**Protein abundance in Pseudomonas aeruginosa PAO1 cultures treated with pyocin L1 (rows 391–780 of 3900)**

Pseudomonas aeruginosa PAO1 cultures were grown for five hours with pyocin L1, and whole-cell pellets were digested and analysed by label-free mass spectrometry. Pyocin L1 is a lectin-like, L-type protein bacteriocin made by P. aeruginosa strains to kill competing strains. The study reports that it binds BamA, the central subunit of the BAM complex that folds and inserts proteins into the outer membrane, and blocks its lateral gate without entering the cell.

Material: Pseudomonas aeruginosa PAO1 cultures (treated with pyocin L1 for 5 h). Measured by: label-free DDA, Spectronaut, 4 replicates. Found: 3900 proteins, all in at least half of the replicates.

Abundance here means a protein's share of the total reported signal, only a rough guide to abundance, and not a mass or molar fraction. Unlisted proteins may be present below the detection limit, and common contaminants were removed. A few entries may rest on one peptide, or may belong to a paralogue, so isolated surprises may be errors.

391. atpC ATP synthase epsilon chain [Q9HT21]  550 ppm
392. hemL Glutamate-1-semialdehyde 2,1-aminomutase [P48247]  550 ppm
393. cspD Cold shock-like protein CspD [Q9I0L6]  550 ppm
394. PA5005 Probable carbamoyl transferase [Q9HUG0]  550 ppm
395. phzE1 anthranilate synthase [Q7DC81]  540 ppm
396. pepN Aminopeptidase N [Q9HZC5]  540 ppm
397. dhcA 3-oxoadipate CoA-transferase [Q9I2B0]  540 ppm
398. glcB Malate synthase G [Q9I636]  540 ppm
399. lon Lon protease [Q9I2T9]  540 ppm
400. murC UDP-N-acetylmuramate--L-alanine ligase [Q9HW02]  540 ppm
401. betB NAD/NADP-dependent betaine aldehyde dehydrogenase [Q9HTJ1]  540 ppm
402. PA4164 Putative gamma-glutamylcyclotransferase [Q9HWL7]  540 ppm
403. PA0459 Probable ClpA/B protease ATP binding subunit [Q9I659]  540 ppm
404. gatA Glutamyl-tRNA(Gln) amidotransferase subunit A [Q9HVT8]  540 ppm
405. PA4073 Probable aldehyde dehydrogenase [Q9HWV5]  530 ppm
406. nqrA Na(+)-translocating NADH-quinone reductase subunit A [Q9HZK6]  530 ppm
407. adhA alcohol dehydrogenase [Q9HTD9]  530 ppm
408. lptD LPS-assembly protein LptD [Q9I5U2]  530 ppm
409. PA3691 DUF4398 domain-containing protein [Q9HXU9]  530 ppm
410. PA2110 Carboxyltransferase domain-containing protein [Q9I205]  530 ppm
411. dnaJ Chaperone protein DnaJ [Q9HV44]  530 ppm
412. ftsH ATP-dependent zinc metalloprotease FtsH [Q9HV48]  530 ppm
413. hisD Histidinol dehydrogenase [Q9HVW9]  520 ppm
414. davD Glutarate-semialdehyde dehydrogenase [Q9I6M5]  520 ppm
415. PA3330 Probable short chain dehydrogenase [Q9HYR5]  520 ppm
416. PA4651 Probable pili assembly chaperone [Q9HVE1]  520 ppm
417. murD UDP-N-acetylmuramoylalanine--D-glutamate ligase [Q9HVZ9]  520 ppm
418. panB2 3-methyl-2-oxobutanoate hydroxymethyltransferase 2 [Q9HV70]  510 ppm
419. pxpA2 5-oxoprolinase subunit A 2 [Q9I203]  510 ppm
420. zipA Cell division protein ZipA [Q9I3I5]  510 ppm
421. rdgC Recombination-associated protein RdgC [Q9HYX7]  510 ppm
422. pta Phosphate acetyltransferase [Q9I5A5]  510 ppm
423. bcp thioredoxin-dependent peroxiredoxin [Q9I4W5]  510 ppm
424. azu Azurin [P00282]  510 ppm
425. fklB Peptidyl-prolyl cis-trans isomerase [Q9HVL2]  510 ppm
426. thrC Threonine synthase [P29363]  510 ppm
427. ppk2 GDP-polyphosphate phosphotransferase [Q9I6Z1]  510 ppm
428. osmE Osmotically inducible lipoprotein OsmE [Q9HUT7]  500 ppm
429. liuR Regulator of liu genes [Q9I295]  500 ppm
430. gap Glyceraldehyde-3-phosphate dehydrogenase [P27726]  500 ppm
431. PA3302 MaoC-like domain-containing protein [G3XD52]  500 ppm
432. pilJ Protein PilJ [P42257]  500 ppm
433. pchF Pyochelin synthetase PchF [Q9HWG4]  500 ppm
434. purF Amidophosphoribosyltransferase [Q51342]  500 ppm
435. PA2554 Probable short-chain dehydrogenase [Q9I0T0]  490 ppm
436. ubiE Ubiquinone/menaquinone biosynthesis C-methyltransferase UbiE [Q9HUC0]  490 ppm
437. fadD1 Long-chain-fatty-acid--CoA ligase [Q9HYU4]  490 ppm
438. hldE Bifunctional protein HldE [Q9HUG9]  490 ppm
439. sseA Probable 3-mercaptopyruvate sulfurtransferase [Q9I452]  490 ppm
440. PA1011 Outer membrane protein assembly factor BamC [Q9I4W2]  490 ppm
441. PA3329 Phthiocerol/phthiodiolone dimycocerosyl transferase [Q9HYR6]  490 ppm
442. PA5201 S1 motif domain-containing protein [Q9HTY8]  490 ppm
443. PA2877 Probable transcriptional regulator [Q9HZX0]  480 ppm
444. gcd Glucose dehydrogenase [Q9I1I5]  480 ppm
445. nuoF NADH-quinone oxidoreductase subunit F [Q9I0J7]  480 ppm
446. argJ Arginine biosynthesis bifunctional protein ArgJ [Q9HW04]  480 ppm
447. wbpD UDP-2-acetamido-3-amino-2,3-dideoxy-D-glucuronate N-acetyltransferase [G3XD01]  480 ppm
448. secD Protein translocase subunit SecD [Q9HXI1]  480 ppm
449. dapA 4-hydroxy-tetrahydrodipicolinate synthase [Q9I4W3]  470 ppm
450. PA3822 Sec translocon accessory complex subunit YajC [Q9HXI0]  470 ppm
451. surA Chaperone SurA [Q9I5U3]  470 ppm
452. aspS Aspartate--tRNA(Asp/Asn) ligase [Q51422]  470 ppm
453. hutU Urocanate hydratase [Q9HU83]  470 ppm
454. PA2331 Carboxymuconolactone decarboxylase-like domain-containing protein [Q9I1E7]  470 ppm
455. metF Methylenetetrahydrofolate reductase [Q9I687]  470 ppm
456. opgG Glucans biosynthesis protein G [Q9HUA5]  470 ppm
457. cheB1 Protein-glutamate methylesterase/protein-glutamine glutaminase 1 [O87125]  470 ppm
458. rnr Ribonuclease R [Q9HUM7]  470 ppm
459. PA0314 L-cysteine transporter of ABC system FliY [Q9I6H7]  470 ppm
460. ribH 6,7-dimethyl-8-ribityllumazine synthase [Q9HWX5]  460 ppm
461. PA5521 Probable short-chain dehydrogenase [Q9HT52]  460 ppm
462. PA1677 Isochorismatase-like domain-containing protein [Q9I348]  460 ppm
463. adhC S-(hydroxymethyl)glutathione dehydrogenase [Q9HY01]  460 ppm
464. nadE NH(3)-dependent NAD(+) synthetase [Q9HUP3]  460 ppm
465. opr86 Outer membrane protein assembly factor BamA [Q9HXY4]  460 ppm
466. PA5152 Probable ATP-binding component of ABC transporter [Q9HU32]  460 ppm
467. PA4880 Bacterioferritin [Q9HUT3]  450 ppm
468. PA1342 L-glutamate/L-aspartate-binding protein [Q9I402]  450 ppm
469. PA3040 DUF883 domain-containing protein [Q9HZG8]  450 ppm
470. rmlB dTDP-glucose 4,6-dehydratase [Q9HU24]  450 ppm
471. tolQ Tol-Pal system protein TolQ [P50598]  450 ppm
472. spuC Putrescine--pyruvate aminotransferase [Q9I6J2]  450 ppm
473. ppk Polyphosphate kinase [P0DP44]  450 ppm
474. PA5037 SPOR domain-containing protein [Q9HUD4]  450 ppm
475. glyS Glycine--tRNA ligase beta subunit [Q9I7B8]  450 ppm
476. PA0469 Protein phosphatase 2C domain-containing protein [Q9I649]  450 ppm
477. nuoE NADH-quinone oxidoreductase subunit E [Q9I0J8]  440 ppm
478. proB Glutamate 5-kinase [Q9HVL9]  440 ppm
479. pqsH 2-heptyl-3-hydroxy-4(1H)-quinolone synthase [Q9I0Q0]  440 ppm
480. acnA Aconitate hydratase A [Q9I3F5]  440 ppm
481. PA2552 Probable acyl-CoA dehydrogenase [Q9I0T2]  440 ppm
482. nrdB Ribonucleoside-diphosphate reductase subunit beta [Q9I4I2]  440 ppm
483. ibpA Heat-shock protein IbpA [Q9HZ98]  440 ppm
484. argG Argininosuccinate synthase [Q9HY84]  440 ppm
485. PA5441 Outer membrane assembly lipoprotein YfiO [Q9HTC5]  440 ppm
486. thiG Thiazole synthase [Q9I6B4]  440 ppm
487. nnrD Bifunctional NAD(P)H-hydrate repair enzyme [Q9HUL5]  440 ppm
488. pslD PslD [Q9I1N5]  440 ppm
489. PA4739 BON domain-containing protein [Q9HV60]  440 ppm
490. pqsL Probable FAD-dependent monooxygenase [Q9HWJ1]  430 ppm
491. PA5146 AsmA domain-containing protein [Q9HU38]  430 ppm
492. PA4395 Cyclic di-GMP-binding protein PA4395 [Q9HW11]  430 ppm
493. astB N-succinylarginine dihydrolase [O50175]  430 ppm
494. aroC Chorismate synthase [Q9I344]  430 ppm
495. trpC Indole-3-glycerol phosphate synthase [P20577]  430 ppm
496. PA1372 UvrD-like helicase C-terminal domain-containing protein [Q9I3X2]  430 ppm
497. PA3313 Solute-binding protein family 3/N-terminal domain-containing protein [Q9HYT1]  430 ppm
498. wbpE UDP-2-acetamido-2-deoxy-3-oxo-D-glucuronate aminotransferase [Q9HZ76]  430 ppm
499. parC DNA topoisomerase 4 subunit A [Q9HUK1]  430 ppm
500. cysB Transcriptional regulator CysB [G3XCU6]  430 ppm
501. pyrC' Dihydroorotase-like protein [Q51551]  430 ppm
502. secA Protein translocase subunit SecA [Q9LCT3]  420 ppm
503. mqo1 Probable malate:quinone oxidoreductase 1 [Q9HYF4]  420 ppm
504. PA0937 DUF2058 domain-containing protein [Q9I521]  420 ppm
505. PA0421 Tryptophan 2-monooxygenase [Q9I692]  420 ppm
506. serS Serine--tRNA ligase [Q9I0M6]  420 ppm
507. crc Catabolite repression control protein [G3XDB0]  420 ppm
508. ccoO1 Cytochrome c oxidase, cbb3-type, CcoO subunit [Q9I3G4]  420 ppm
509. nagZ Beta-hexosaminidase [Q9HZK0]  420 ppm
510. hupA DNA-binding protein HU-alpha [Q9HTL0]  420 ppm
511. pilF Type IV pilus assembly protein PilF [Q9HXJ2]  420 ppm
512. cspA Major cold shock protein CspA [P95459]  420 ppm
513. PA2823 Uncharacterized protein [Q9I020]  410 ppm
514. ambE AMB antimetabolite synthetase AmbE [Q9I1H3]  410 ppm
515. PA1041 Probable outer membrane protein [Q9I4T3]  410 ppm
516. prlC oligopeptidase A [Q9I765]  410 ppm
517. dcd dCTP deaminase [Q9HYC9]  410 ppm
518. tssB1 Type VI secretion system sheath protein TssB1 [Q9I749]  410 ppm
519. PA2116 Putative hydro-lyase PA2116 [Q9I1Z9]  410 ppm
520. amn AMP nucleosidase [Q9HX46]  400 ppm
521. argH Argininosuccinate lyase [P50987]  400 ppm
522. gcdH glutaryl-CoA dehydrogenase (ETF) [Q9I671]  400 ppm
523. PA4199 Probable acyl-CoA dehydrogenase [Q9HWI2]  400 ppm
524. glyA3 Serine hydroxymethyltransferase 3 [Q9HVI7]  400 ppm
525. PA3613 Xylulose 5-phosphate/Fructose 6-phosphate phosphoketolase N-terminal domain-containing protein [Q9HY13]  400 ppm
526. map Methionine aminopeptidase [Q9HXY1]  400 ppm
527. folD Bifunctional protein FolD [Q9I2U6]  400 ppm
528. ldcA Lysine decarboxylase LdcA [Q9I2S7]  400 ppm
529. PA4474 Metalloprotease TldD [Q9HVU7]  400 ppm
530. prpB 2-methylisocitrate lyase [Q9I5E2]  400 ppm
531. msrA Peptide methionine sulfoxide reductase MsrA [Q9HUF1]  390 ppm
532. maiA Maleylacetoacetate isomerase [P57109]  390 ppm
533. rpoD RNA polymerase sigma factor RpoD [P26480]  390 ppm
534. PA4491 DUF2138 domain-containing protein [Q9HVT0]  390 ppm
535. purM Phosphoribosylformylglycinamidine cyclo-ligase [Q9I513]  390 ppm
536. dadA1 D-amino acid dehydrogenase 1 [Q9HTQ0]  390 ppm
537. lecB Fucose-binding lectin PA-IIL [Q9HYN5]  390 ppm
538. PA0747 Probable aldehyde dehydrogenase [Q9I5I2]  390 ppm
539. astA Arginine N-succinyltransferase subunit alpha [P80357]  380 ppm
540. fabF1 3-oxoacyl-[acyl-carrier-protein] synthase 2 [G3XDA2]  380 ppm
541. hcnB Hydrogen cyanide synthase subunit HcnB [Q9I1S2]  380 ppm
542. PA5232 Membrane fusion protein biotin-lipoyl like domain-containing protein [Q9HTV8]  380 ppm
543. gatB Aspartyl/glutamyl-tRNA(Asn/Gln) amidotransferase subunit B [Q9HVT7]  380 ppm
544. atuF Geranyl-CoA carboxylase, alpha-subunit (Biotin-containing) [Q9HZV6]  380 ppm
545. mliC Membrane-bound lysozyme inhibitor of C-type lysozyme [Q9I574]  380 ppm
546. PA3190 Probable binding protein component of ABC sugar transporter [Q9HZ48]  370 ppm
547. ackA Acetate kinase [Q9I5A4]  370 ppm
548. PA0746 Probable acyl-CoA dehydrogenase [Q9I5I3]  370 ppm
549. PA2707 AAA+ ATPase domain-containing protein [Q9I0D5]  370 ppm
550. lasR Transcriptional activator protein LasR [P25084]  370 ppm
551. argC N-acetyl-gamma-glutamyl-phosphate reductase [Q9I5Q9]  370 ppm
552. thiD hydroxymethylpyrimidine kinase [Q9HX41]  370 ppm
553. PA3328 Probable FAD-dependent monooxygenase [Q9HYR7]  370 ppm
554. PA3972 Probable acyl-CoA dehydrogenase [Q9HX44]  360 ppm
555. acsA1 Acetyl-coenzyme A synthetase 1 [Q9I558]  360 ppm
556. PA5176 Nudix hydrolase domain-containing protein [Q9HU13]  360 ppm
557. fleQ Transcriptional regulator FleQ [G3XCV0]  360 ppm
558. pheT Phenylalanine--tRNA ligase beta subunit [Q9I0A4]  360 ppm
559. clpA ATP-binding protease component ClpA [Q9I0L8]  360 ppm
560. PA3481 Iron-sulfur cluster carrier protein [Q9HYC8]  360 ppm
561. ppnP Pyrimidine/purine nucleoside phosphorylase [Q9I3E3]  360 ppm
562. hom Homoserine dehydrogenase [P29365]  360 ppm
563. PA4400 8-oxo-dGTP diphosphatase [Q9HW06]  360 ppm
564. glmU Bifunctional protein GlmU [Q9HT22]  360 ppm
565. PA2634 Isocitrate lyase [Q9I0K4]  350 ppm
566. PA3199 YrdC-like domain-containing protein [Q9HZ41]  350 ppm
567. secB Protein-export protein SecB [Q9HU56]  350 ppm
568. PA0902 Aromatic amino acid beta-eliminating lyase/threonine aldolase domain-containing protein [G3XD13]  350 ppm
569. dnaX DNA polymerase III subunit gamma/tau [Q9I3I1]  350 ppm
570. PA3611 Secreted protein [Q9HY15]  350 ppm
571. PA3919 PIN domain-containing protein [Q9HX94]  350 ppm
572. phhA Phenylalanine-4-hydroxylase [P43334]  350 ppm
573. ilvA1 L-threonine dehydratase [Q9I6G0]  350 ppm
574. PA2111 Carboxyltransferase domain-containing protein [Q9I204]  350 ppm
575. rnk Nucleoside diphosphate kinase regulator [Q9HTS6]  350 ppm
576. PA1339 Amino acid ABC transporter ATP binding protein [Q9I405]  350 ppm
577. PA1601 Probable aldehyde dehydrogenase [Q9I3C0]  350 ppm
578. cysG Siroheme synthase [Q9I0M7]  340 ppm
579. hemC Porphobilinogen deaminase [Q60169]  340 ppm
580. hisS Histidine--tRNA ligase [Q9HXJ5]  340 ppm
581. cycB Cytochrome c5 [Q9HTQ4]  340 ppm
582. purT Formate-dependent phosphoribosylglycinamide formyltransferase [Q9HXP3]  340 ppm
583. pchD Pyochelin synthase PchD [Q9HWG3]  340 ppm
584. liuE 3-hydroxy-3-isohexenylglutaryl-CoA/hydroxy-methylglutaryl-CoA lyase [Q9I2A0]  340 ppm
585. metZ O-succinylhomoserine sulfhydrylase [P55218]  340 ppm
586. pyrC Dihydroorotase [P72170]  340 ppm
587. maeA NAD-dependent malic enzyme [Q9HYD5]  340 ppm
588. mexH Probable Resistance-Nodulation-Cell Division (RND) efflux membrane fusion protein [Q9HWH5]  340 ppm
589. mucB Sigma factor AlgU regulatory protein MucB [P38108]  340 ppm
590. pdxH Pyridoxine/pyridoxamine 5'-phosphate oxidase [Q9I4S5]  340 ppm
591. tsi7 Immune protein Tsi7 [Q9I732]  340 ppm
592. ribB 3,4-dihydroxy-2-butanone 4-phosphate synthase [Q9HWX4]  340 ppm
593. gpsA Glycerol-3-phosphate dehydrogenase [NAD(P)+] [Q9I3A8]  330 ppm
594. pgl 6-phosphogluconolactonase [Q9X2N2]  330 ppm
595. phzC1 Phospho-2-dehydro-3-deoxyheptonate aldolase [Q7DC82]  330 ppm
596. PA3922 Uncharacterized protein PA3922 [Q9HX91]  330 ppm
597. PA4676 Carbonic anhydrase [Q9HVB9]  330 ppm
598. ppa Inorganic pyrophosphatase [Q9HWZ6]  330 ppm
599. hscA Chaperone protein HscA homolog [Q51382]  330 ppm
600. ffh Signal recognition particle protein [Q9HXP8]  330 ppm
601. tssK1 Type VI secretion system baseplate component TssK1 [Q9I753]  330 ppm
602. topA DNA topoisomerase 1 [Q9HZJ5]  330 ppm
603. hisZ ATP phosphoribosyltransferase regulatory subunit [Q9HUM5]  330 ppm
604. glpD Glycerol-3-phosphate dehydrogenase [P52111]  330 ppm
605. PA2815 Acyl-coenzyme A dehydrogenase [Q9I028]  330 ppm
606. aer Methyl-accepting chemotaxis protein Aer [Q9I3F6]  330 ppm
607. kdsB 3-deoxy-manno-octulosonate cytidylyltransferase [Q9HZM5]  330 ppm
608. rplL Large ribosomal subunit protein bL12 [Q9HWC8]  330 ppm
609. PA3256 Probable oxidoreductase [Q9HYY4]  330 ppm
610. PA5217 Probable binding protein component of ABC iron transporter PA5217 [Q9HTX3]  330 ppm
611. fabH Beta-ketoacyl-[acyl-carrier-protein] synthase III [Q9HYR2]  330 ppm
612. PA0449 HotDog ACOT-type domain-containing protein [Q9I669]  320 ppm
613. purB Adenylosuccinate lyase [Q9I0K9]  320 ppm
614. eda 2-dehydro-3-deoxy-phosphogluconate aldolase [O68283]  320 ppm
615. yfiB Outer-membrane lipoprotein YfiB [Q9I4L6]  320 ppm
616. pqsA Anthranilate--CoA ligase [Q9I4X3]  320 ppm
617. aguA Agmatine deiminase [Q9I6J9]  320 ppm
618. PA4506 Probable ATP-binding component of ABC dipeptide transporter [Q9HVR5]  320 ppm
619. cysS Cysteine--tRNA ligase [Q9I2U7]  320 ppm
620. alkT Rubredoxin-NAD(+) reductase [Q9HTK9]  320 ppm
621. PA0055 DUF1993 domain-containing protein [Q9I777]  320 ppm
622. PA0938 Chain-length determining protein [Q9I520]  320 ppm
623. PA4576 endopeptidase La [Q9HVK8]  310 ppm
624. PA1618 Putative esterase PA1618 [Q9I3A4]  310 ppm
625. PA5546 Polyketide synthase methyltransferase domain-containing protein [Q9HT28]  310 ppm
626. ltaE Low specificity L-threonine aldolase [Q9HTF1]  310 ppm
627. purH Bifunctional purine biosynthesis protein PurH [Q9HUV9]  310 ppm
628. PA0446 CoA transferase [Q9I672]  310 ppm
629. PA3819 Glycine zipper 2TM domain-containing protein [Q9HXI3]  310 ppm
630. ispB Octaprenyl-diphosphate synthase [Q9HVL5]  310 ppm
631. PA1894 Fe2OG dioxygenase domain-containing protein [Q9I2K3]  310 ppm
632. glyQ Glycine--tRNA ligase alpha subunit [Q9I7B7]  310 ppm
633. murF UDP-N-acetylmuramoyl-tripeptide--D-alanyl-D-alanine ligase [Q9HVZ7]  310 ppm
634. PA2537 Probable acyltransferase [Q9I0U7]  310 ppm
635. folE2 GTP cyclohydrolase 1 2 [Q9I351]  310 ppm
636. PA4426 BON domain-containing protein [Q9HVY9]  310 ppm
637. PA4786 Probable short-chain dehydrogenase [Q9HV22]  310 ppm
638. betA Oxygen-dependent choline dehydrogenase [Q9HTJ2]  310 ppm
639. cmpX Small-conductance mechanosensitive channel [G3XCV6]  310 ppm
640. PA1767 Inactive transglutaminase fused to 7 transmembrane helices [Q9I2X2]  310 ppm
641. bamD Outer membrane protein assembly factor BamD [P33641]  300 ppm
642. PA1768 Putative ATP-dependent zinc protease domain-containing protein [Q9I2X1]  300 ppm
643. polA DNA polymerase I [Q9HT80]  300 ppm
644. ychF Ribosome-binding ATPase YchF [Q9HVC2]  300 ppm
645. algB Alginate biosynthesis transcriptional regulatory protein AlgB [P23747]  300 ppm
646. PA0660 Nitronate monooxygenase domain-containing protein [Q9I5R1]  300 ppm
647. PA1750 Phospho-2-dehydro-3-deoxyheptonate aldolase [Q9I2Y7]  300 ppm
648. pdxJ Pyridoxine 5'-phosphate synthase [Q9I5G5]  300 ppm
649. rhdA Thiosulfate sulfurtransferase [Q9HUK9]  300 ppm
650. PA0038 Dodecin flavoprotein [Q9I794]  300 ppm
651. cysE serine O-acetyltransferase [Q9HXI6]  300 ppm
652. PA4963 ABC-type transport auxiliary lipoprotein component domain-containing protein [Q9HUK2]  300 ppm
653. nuoI NADH-quinone oxidoreductase subunit I [Q9I0J4]  300 ppm
654. PA5414 Secreted protein [Q9HTF0]  300 ppm
655. PA2765 Dyp-type peroxidase C-terminal domain-containing protein [Q9I078]  300 ppm
656. PA2199 Probable dehydrogenase [Q9I1R8]  300 ppm
657. PA1520 Probable transcriptional regulator [Q9I3J3]  300 ppm
658. PA2854 L,D-TPase catalytic domain-containing protein [Q9HZZ0]  300 ppm
659. kynU Kynureninase [Q9I235]  300 ppm
660. PA4441 Z-ring associated protein G [Q9HVX4]  300 ppm
661. tssM1 Type VI secretion system component TssM1 [Q9I755]  300 ppm
662. PA4972 DUF3298 domain-containing protein [Q9HUJ3]  290 ppm
663. cysNC Bifunctional enzyme CysN/CysC [O50274]  290 ppm
664. PA3848 C4-dicarboxylate ABC transporter substrate-binding protein [Q9HXF8]  290 ppm
665. secY Protein translocase subunit SecY [Q9HWF5]  290 ppm
666. PA4645 Probable purine/pyrimidine phosphoribosyl transferase [Q9HVE7]  290 ppm
667. PA3022 MOSC domain-containing protein [Q9HZI4]  290 ppm
668. murE UDP-N-acetylmuramoyl-L-alanyl-D-glutamate--2,6-diaminopimelate ligase [Q59650]  290 ppm
669. fliI Flagellum-specific ATP synthase [Q9I4N1]  290 ppm
670. oxyR OxyR [Q9HTL4]  290 ppm
671. astE Succinylglutamate desuccinylase [O50177]  290 ppm
672. PA3659 Probable aminotransferase [Q9HXY0]  290 ppm
673. PA4058 Lipoprotein [Q9HWX0]  290 ppm
674. PA1828 Probable short-chain dehydrogenase [Q9I2R7]  290 ppm
675. relA GTP pyrophosphokinase [Q9I524]  290 ppm
676. upp Uracil phosphoribosyltransferase [Q9HVE6]  290 ppm
677. spuI Probable glutamine synthetase [Q9I6J5]  290 ppm
678. PA1076 Acetyl-CoA carboxylase alpha subunit [Q9I4Q3]  290 ppm
679. gltX Glutamate--tRNA ligase [Q9XCL6]  290 ppm
680. bioA Adenosylmethionine-8-amino-7-oxononanoate aminotransferase [Q9I693]  290 ppm
681. pmpR Transcriptional regulatory protein PmpR [Q51423]  290 ppm
682. hisF2 Putative imidazole glycerol phosphate synthase subunit hisF2 [P72139]  280 ppm
683. cysI Sulfite reductase [Q9I2Q7]  280 ppm
684. gcvH1 Glycine cleavage system H protein 1 [Q9I136]  280 ppm
685. PA4642 Aminopeptidase [Q9HVF0]  280 ppm
686. PA1657 Type VI secretion system contractile sheath small subunit [Q9I368]  280 ppm
687. PA5202 Medium/long-chain acyl-CoA thioesterase YigI [Q9HTY7]  280 ppm
688. PA4461 Lipopolysaccharide export system ATP-binding protein LptB [Q9HVV6]  280 ppm
689. PA2197 Enoyl reductase (ER) domain-containing protein [Q9I1S0]  280 ppm
690. purE N5-carboxyaminoimidazole ribonucleotide mutase [P72157]  280 ppm
691. mupP N-acetylmuramic acid 6-phosphate phosphatase [Q9HZ62]  280 ppm
692. chiC chitinase [Q9I1H5]  280 ppm
693. ddlB D-alanine--D-alanine ligase B [Q9LCT6]  280 ppm
694. cycH Cytochrome c-type biogenesis protein CycH [Q9I3M9]  280 ppm
695. PA1597 Dienelactone hydrolase domain-containing protein [Q9I3C4]  280 ppm
696. aotP Arginine/ornithine transport ATP-binding protein AotP [O30506]  280 ppm
697. PA3614 MBL fold metallo-hydrolase [Q9HY12]  280 ppm
698. PA3712 Tellurite resistance TerB family protein [Q9HXS9]  280 ppm
699. PA0953 Probable thioredoxin [Q9I505]  280 ppm
700. fbp Fructose-1,6-bisphosphatase class 1 [Q9HU73]  280 ppm
701. PA5080 Proline iminopeptidase [Q9HUA3]  280 ppm
702. gor Glutathione reductase [P23189]  270 ppm
703. PA4372 Imelysin-like domain-containing protein [Q9HW30]  270 ppm
704. PA1293 Strictosidine synthase conserved region domain-containing protein [Q9I451]  270 ppm
705. PA3208 Putative NAD(P)H nitroreductase [Q9HZ32]  270 ppm
706. PA3459 asparagine synthase (glutamine-hydrolyzing) [Q9HYE7]  270 ppm
707. rmlD dTDP-4-dehydrorhamnose reductase [Q9HU23]  270 ppm
708. hcnC Hydrogen cyanide synthase subunit HcnC [G3XD12]  270 ppm
709. hcpA Major exported protein [Q9HI36]  270 ppm
710. PA0126 Lipoprotein [Q9I706]  270 ppm
711. rhlR HTH-type quorum-sensing regulator RhlR [P54292]  270 ppm
712. prc Periplasmic tail-specific protease [Q9HYY3]  270 ppm
713. PA3804 HTH cro/C1-type domain-containing protein [Q9HXJ3]  270 ppm
714. PA2900 Probable outer membrane protein [Q9HZU7]  270 ppm
715. ispG 4-hydroxy-3-methylbut-2-en-1-yl diphosphate synthase (flavodoxin) [Q9HXJ4]  270 ppm
716. pntAA proton-translocating NAD(P)(+) transhydrogenase [Q14T74]  270 ppm
717. pcnB Poly(A) polymerase I [Q9HV72]  270 ppm
718. PA1689 Sulfatase N-terminal domain-containing protein [Q9I338]  270 ppm
719. hslO 33 kDa chaperonin [Q9HTZ6]  270 ppm
720. PA0891 Peptidase M14 [G3XCZ4]  270 ppm
721. mdcD Malonate decarboxylase beta subunit [Q9I6S7]  270 ppm
722. PA4456 Probable ATP-binding component of ABC transporter [Q9HVW1]  270 ppm
723. phzB2 Phenazine biosynthesis protein PhzB2 [Q9S508]  270 ppm
724. lasB Elastase [P14756]  270 ppm
725. xcpQ Secretin XcpQ [P35818]  270 ppm
726. PA0793 2-methylaconitate cis-trans isomerase PrpF [Q9I5E5]  270 ppm
727. PA2735 site-specific DNA-methyltransferase (adenine-specific) [Q9I0A7]  270 ppm
728. hisC1 Histidinol-phosphate aminotransferase 1 [Q9HVX0]  270 ppm
729. PA5422 Putative glucose-6-phosphate 1-epimerase [Q9HTE2]  270 ppm
730. hchA Protein/nucleic acid deglycase HchA [Q9I4K0]  270 ppm
731. PA4498 Probable metallopeptidase [Q9HVS3]  260 ppm
732. pyrB Aspartate carbamoyltransferase catalytic subunit [Q59653]  260 ppm
733. obg GTPase Obg [Q9HVL8]  260 ppm
734. gcvH2 Glycine cleavage system H protein 2 [Q9HTX6]  260 ppm
735. PA5343 NAD-dependent epimerase/dehydratase domain-containing protein [Q9HTL5]  260 ppm
736. PA1064 Lipoprotein [Q9I4R0]  260 ppm
737. PA2867 Probable chemotaxis transducer [Q9HZX9]  260 ppm
738. selD Selenide, water dikinase [Q9I383]  260 ppm
739. PA4872 Oxaloacetate decarboxylase [Q9HUU1]  260 ppm
740. iscS Cysteine desulfurase IscS [Q9HXI8]  260 ppm
741. mifS histidine kinase [Q9HT61]  260 ppm
742. osmC Osmotically inducible protein OsmC [Q9I773]  260 ppm
743. pmbA PmbA protein [Q9HVU9]  260 ppm
744. tyrS2 Tyrosine--tRNA ligase 2 [Q9I5Q3]  260 ppm
745. PA2990 Probable phosphodiesterase [Q9HZL4]  260 ppm
746. PA4388 DUF2470 domain-containing protein [Q9HW16]  260 ppm
747. rsaL Regulatory protein RsaL [G3XD78]  260 ppm
748. PA1752 2-dehydropantoate 2-reductase [Q9I2Y5]  260 ppm
749. gshB Glutathione synthetase [Q9I697]  260 ppm
750. vfr cAMP-activated global transcriptional regulator Vfr [P55222]  260 ppm
751. PA5291 Probable choline transporter [Q9HTR3]  260 ppm
752. nuh Nonspecific ribonucleoside hydrolase [Q9I6Y9]  250 ppm
753. PA5507 Isochorismatase-like domain-containing protein [Q9HT66]  250 ppm
754. speE1 Polyamine aminopropyltransferase 1 [Q9X6R0]  250 ppm
755. bauA Beta-alanine--pyruvate aminotransferase [Q9I700]  250 ppm
756. lpxA Acyl-[acyl-carrier-protein]--UDP-N-acetylglucosamine O-acyltransferase [Q9X6P4]  250 ppm
757. pilG Protein PilG [P46384]  250 ppm
758. glk Glucokinase [Q9HZ46]  250 ppm
759. roxR RoxR [Q9HVS8]  250 ppm
760. PA4015 MaoC-like domain-containing protein [Q9HX12]  250 ppm
761. pbpA Peptidoglycan D,D-transpeptidase MrdA [G3XCV7]  250 ppm
762. fabI Enoyl-[acyl-carrier-protein] reductase [NADH] FabI [Q9ZFE4]  250 ppm
763. lldD L-lactate dehydrogenase [Q9HV37]  250 ppm
764. hisG ATP phosphoribosyltransferase [Q9HVW8]  250 ppm
765. imm2 Pyocin-S2 immunity protein [Q06579]  250 ppm
766. pyrE Orotate phosphoribosyltransferase [P50587]  250 ppm
767. aroB 3-dehydroquinate synthase [P34002]  250 ppm
768. ctpM Methyl-accepting chemotaxis protein CtpM [Q9I0I6]  250 ppm
769. slyD Peptidyl-prolyl cis-trans isomerase [Q9I5A3]  250 ppm
770. PA4673.14 Putative 2C-like protein phosphatase [C6JW52]  250 ppm
771. PA4753 Probable RNA-binding protein PA4753 [P95453]  250 ppm
772. prmB Ribosomal protein uL3 glutamine methyltransferase [Q9I347]  250 ppm
773. rmf Ribosome modulation factor [Q9HZF9]  250 ppm
774. PA3674 Lipoprotein [Q9HXW6]  240 ppm
775. eagT6 Effector EagT6 [Q9I738]  240 ppm
776. opmD Probable outer membrane protein [Q9HWH3]  240 ppm
777. trpE Anthranilate synthase component 1 [P20580]  240 ppm
778. PA3468 Mechanosensitive ion channel MscS domain-containing protein [Q9HYD8]  240 ppm
779. pyrH Uridylate kinase [O82852]  240 ppm
780. amgR DNA-binding dual transcriptional regulator OmpR [Q9HTY9]  240 ppm